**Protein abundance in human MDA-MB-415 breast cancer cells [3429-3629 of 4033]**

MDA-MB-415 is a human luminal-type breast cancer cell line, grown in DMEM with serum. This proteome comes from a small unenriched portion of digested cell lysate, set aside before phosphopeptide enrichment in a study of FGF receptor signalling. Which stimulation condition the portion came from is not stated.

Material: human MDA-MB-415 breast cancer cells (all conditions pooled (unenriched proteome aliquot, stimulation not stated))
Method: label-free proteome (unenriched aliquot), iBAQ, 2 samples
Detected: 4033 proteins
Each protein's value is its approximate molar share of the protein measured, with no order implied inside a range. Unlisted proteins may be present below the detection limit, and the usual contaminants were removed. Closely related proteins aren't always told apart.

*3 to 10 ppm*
gene	description
ACSS1	Acetyl-coenzyme A synthetase 2-like, mitochondrial
ANKZF1	tRNA endonuclease ANKZF1
APOE	Apolipoprotein E
ARFGEF3	Brefeldin A-inhibited guanine nucleotide-exchange protein 3
ARHGEF5	Rho guanine nucleotide exchange factor 5
ATG16L1	Autophagy-related protein 16-1
ATXN7L3B	Ataxin-7-like protein 3B
BCR	Breakpoint cluster region protein
BSCL2	Seipin
BUB1B	Mitotic checkpoint serine/threonine-protein kinase BUB1 beta
C11orf68	UPF0696 protein C11orf68
CCNB2	G2/mitotic-specific cyclin-B2
CEP43	Centrosomal protein 43
CHD8	Chromodomain-helicase-DNA-binding protein 8
CHTF18	Chromosome transmission fidelity protein 18 homolog
CKAP2	Cytoskeleton-associated protein 2
CLCC1	Chloride channel CLIC-like protein 1
CLN6	Ceroid-lipofuscinosis neuronal protein 6
CNOT2	CCR4-NOT transcription complex subunit 2
CRYZL1	Quinone oxidoreductase-like protein 1
DAG1	Dystroglycan 1
DDX54	ATP-dependent RNA helicase DDX54
DHRS9	Dehydrogenase/reductase SDR family member 9
DNAJC12	DnaJ homolog subfamily C member 12
DNMBP	Dynamin-binding protein
DOP1B	Protein DOP1B
EEF2K	Eukaryotic elongation factor 2 kinase
EGFR	Epidermal growth factor receptor
FARP1	FERM, ARHGEF and pleckstrin domain-containing protein 1
FARS2	Phenylalanine--tRNA ligase, mitochondrial
GADD45GIP1	Large ribosomal subunit protein mL64
GATB	Glutamyl-tRNA(Gln) amidotransferase subunit B, mitochondrial
GOPC	Golgi-associated PDZ and coiled-coil motif-containing protein
GTF3C4	General transcription factor 3C polypeptide 4
HOMER3	Homer protein homolog 3
IVL	Involucrin
KLC2	Kinesin light chain 2
LARP4B	La-related protein 4B
MFN2	Mitofusin-2
MRPL45	Large ribosomal subunit protein mL45
NAA30	N-alpha-acetyltransferase 30
NECTIN2	Nectin-2
NR2F2/NR2F1	COUP transcription factor 2
OSMR	Oncostatin-M-specific receptor subunit beta
PAAF1	Proteasomal ATPase-associated factor 1
PAXBP1	PAX3- and PAX7-binding protein 1
PFKFB3	6-phosphofructo-2-kinase/fructose-2,6-bisphosphatase 3
PLXNA1	Plexin-A1
PPIL2	RING-type E3 ubiquitin-protein ligase PPIL2
PRKAG1	5'-AMP-activated protein kinase subunit gamma-1
PRRC2C	Protein PRRC2C
PYM1	Partner of Y14 and mago
RABL3	Rab-like protein 3
RALGAPA1	Ral GTPase-activating protein subunit alpha-1
RBM15	RNA-binding protein 15
REEP4	Receptor expression-enhancing protein 4
RETSAT	All-trans-retinol 13,14-reductase
ROCK1	Rho-associated protein kinase 1
RPAP3	RNA polymerase II-associated protein 3
RPS6KA5	Ribosomal protein S6 kinase alpha-5
RUFY1	RUN and FYVE domain-containing protein 1
RUFY2	RUN and FYVE domain-containing protein 2
SDF2	Stromal cell-derived factor 2
SFXN2	Sideroflexin-2
SLC39A10	Zinc transporter ZIP10
SLMAP	Sarcolemmal membrane-associated protein
SNAP23	Synaptosomal-associated protein 23
SNX17	Sorting nexin-17
SPIN1	Spindlin-1
STXBP5	Syntaxin-binding protein 5
TBC1D2	TBC1 domain family member 2A
TCOF1	Treacle protein
TMEM63B	Mechanosensitive cation channel TMEM63B
TP53	Cellular tumor antigen p53
TRAF2	TNF receptor-associated factor 2
TRMT1	tRNA (guanine(26)-N(2))-dimethyltransferase
TXLNG	Gamma-taxilin
UBAP2	Ubiquitin-associated protein 2
UHRF1	E3 ubiquitin-protein ligase UHRF1
USP28	Ubiquitin carboxyl-terminal hydrolase 28
WDR3	WD repeat-containing protein 3
WIPI2	WD repeat domain phosphoinositide-interacting protein 2
XPO4	Exportin-4
YTHDC1	YTH domain-containing protein 1
ZNFX1	NFX1-type zinc finger-containing protein 1

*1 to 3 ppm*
gene	description
AGO2/AGO3/AGO1	Protein argonaute-2
AIDA	Axin interactor, dorsalization-associated protein
AIFM2	Ferroptosis suppressor protein 1
AKAP13	A-kinase anchor protein 13
AMPD2	AMP deaminase 2
ANPEP	Aminopeptidase N
ARPP19	cAMP-regulated phosphoprotein 19
BCLAF1	Bcl-2-associated transcription factor 1
BMS1	Ribosome biogenesis protein BMS1 homolog
BPTF	Nucleosome-remodeling factor subunit BPTF
BRD9	Bromodomain-containing protein 9
BTAF1	TATA-binding protein-associated factor 172
C3	Complement C3
C4A/C4B	Complement C4-A
CALD1	Caldesmon
CDC42EP1	Cdc42 effector protein 1
CDK16	Cyclin-dependent kinase 16
CHAMP1	Chromosome alignment-maintaining phosphoprotein 1
CNOT4	CCR4-NOT transcription complex subunit 4
CPSF2	Cleavage and polyadenylation specificity factor subunit 2
DDX27	Probable ATP-dependent RNA helicase DDX27
DDX41	Probable ATP-dependent RNA helicase DDX41
EHBP1	EH domain-binding protein 1
ERC1/ERC2	ELKS/Rab6-interacting/CAST family member 1
FANCI	Fanconi anemia group I protein
FCHO2	F-BAR domain only protein 2
FHL2	Four and a half LIM domains protein 2
FKBP14	Peptidyl-prolyl cis-trans isomerase FKBP14
FLNC	Filamin-C
FMN1	Formin-1
FMNL2	Formin-like protein 2
FOXK2	Forkhead box protein K2
GBE1	1,4-alpha-glucan-branching enzyme
GCFC2	Intron Large complex component GCFC2
GEMIN4	Gem-associated protein 4
GLCCI1	Glucocorticoid-induced transcript 1 protein
GPALPP1	GPALPP motifs-containing protein 1
GRHL2	Grainyhead-like protein 2 homolog
GRWD1	Glutamate-rich WD repeat-containing protein 1
HMCES	Abasic site processing protein HMCES
HOOK2	Protein Hook homolog 2
HPS5	BLOC-2 complex member HPS5
INTS4	Integrator complex subunit 4
ITGA5	Integrin alpha-5
KDM3B	Lysine-specific demethylase 3B
LEMD2	LEM domain-containing protein 2
LSM14A	Protein LSM14 homolog A
MAP1S	Microtubule-associated protein 1S
MAP3K2	Mitogen-activated protein kinase kinase kinase 2
MAPT	Microtubule-associated protein tau
MED1	Mediator of RNA polymerase II transcription subunit 1
MED10	Mediator of RNA polymerase II transcription subunit 10
MED24	Mediator of RNA polymerase II transcription subunit 24
MLLT1	Protein ENL
MORC3	MORC family CW-type zinc finger protein 3
MRPS18B	Small ribosomal subunit protein mS40
MTIF2	Translation initiation factor IF-2, mitochondrial
MYD88	Myeloid differentiation primary response protein MyD88
MYO9B	Unconventional myosin-IXb
NAA35	N-alpha-acetyltransferase 35, NatC auxiliary subunit
NBEAL2	Neurobeachin-like protein 2
NDUFAF7	Protein arginine methyltransferase NDUFAF7, mitochondrial
NDUFV3	NADH dehydrogenase [ubiquinone] flavoprotein 3, mitochondrial
NEBL	Nebulette
NHSL3	NHS-like protein 3
NRK	Nik-related protein kinase
NUP88	Nuclear pore complex protein Nup88
OXR1	Oxidation resistance protein 1
PAK1	Serine/threonine-protein kinase PAK 1
PCDH1	Protocadherin-1
PDE4DIP	Myomegalin
PDLIM2	PDZ and LIM domain protein 2
PKP1	Plakophilin-1
PODXL	Podocalyxin
POLR3F	DNA-directed RNA polymerase III subunit RPC6
PRPF3	U4/U6 small nuclear ribonucleoprotein Prp3
PSME4	Proteasome activator complex subunit 4
PTPN3	Tyrosine-protein phosphatase non-receptor type 3
PTPRU	Receptor-type tyrosine-protein phosphatase U
RANBP2	E3 SUMO-protein ligase RanBP2
RBM28	RNA-binding protein 28
RELA	Transcription factor p65
RPAP1	RNA polymerase II-associated protein 1
RPUSD2	Pseudouridylate synthase RPUSD2
SCAF8	SR-related and CTD-associated factor 8
SCYL3	Protein-associating with the carboxyl-terminal domain of ezrin
SDSL	Serine dehydratase-like
SERPINB9	Serpin B9
SLC4A7	Sodium bicarbonate cotransporter 3
SP100	Nuclear autoantigen Sp-100
STC2	Stanniocalcin-2
SYVN1	E3 ubiquitin-protein ligase synoviolin
TAOK2	Serine/threonine-protein kinase TAO2
TBC1D17	TBC1 domain family member 17
TBC1D24	TBC1 domain family member 24
TBL3	Transducin beta-like protein 3
TFCP2	Alpha-globin transcription factor CP2
THADA	tRNA (32-2'-O)-methyltransferase regulator THADA
TLK1	Serine/threonine-protein kinase tousled-like 1
TMEM87A	Transmembrane protein 87A
TNS3	Tensin-3
TOR1AIP2	Torsin-1A-interacting protein 2
TRAFD1	TRAF-type zinc finger domain-containing protein 1
TRAPPC11	Trafficking protein particle complex subunit 11
TTC4	Tetratricopeptide repeat protein 4
UBXN7	UBX domain-containing protein 7
UCKL1	Uridine-cytidine kinase-like 1
VCPIP1	Deubiquitinating protein VCPIP1
VPS50	Syndetin
VWA8	von Willebrand factor A domain-containing protein 8
WDR36	WD repeat-containing protein 36
WDR43	WD repeat-containing protein 43
WDR48	WD repeat-containing protein 48
WDR70	WD repeat-containing protein 70
ZMYND8	MYND-type zinc finger-containing chromatin reader ZMYND8
ZNF326	DBIRD complex subunit ZNF326